**PF3D7_0629200 DnaJ protein, putative in Plasmodium falciparum [C6KTC7]**

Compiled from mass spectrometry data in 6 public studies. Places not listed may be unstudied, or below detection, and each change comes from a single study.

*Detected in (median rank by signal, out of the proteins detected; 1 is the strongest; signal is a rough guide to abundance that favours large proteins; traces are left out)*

gametocytes: no. 130 of 4300 (1 study)
cultured cells: no. 260 of 3800 (2 studies, 240 to 270)
cultured cells (Plasmodium falciparum with Homo sapiens): no. 300 of 2500 (1 study)
asexual blood stage (Plasmodium falciparum with Homo sapiens): no. 580 of 5900 (1 study)
stage V gametocytes: no. 360 of 2300 (1 study)

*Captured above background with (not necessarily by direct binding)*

GFP-trap pull-downs from nuclear extract of mixed-stage asexual Plasmodium falciparum 3D7 parasites | PHD2-GFP pull-down vs control beads | 4.1× (n=4)
GFP-trap pull-downs from nuclear extract of mixed-stage asexual Plasmodium falciparum 3D7 parasites | BDP1-GFP pull-down vs control beads | 2.2× (n=4)
GFP-trap pull-downs from nuclear extract of mixed-stage asexual Plasmodium falciparum 3D7 parasites | TAF1/BDP5-GFP pull-down vs control beads | 3.2× (n=4)
GFP-trap pull-downs from nuclear extract of mixed-stage asexual Plasmodium falciparum 3D7 parasites | PF3D7_0306100-GFP pull-down vs control beads | 2.4× (n=4)
histone H3 tail peptide pull-downs from nuclear extract of mixed-stage asexual Plasmodium falciparum 3D7 parasites | H3K4me2 peptide vs unmodified peptide | 2.8× (n=6)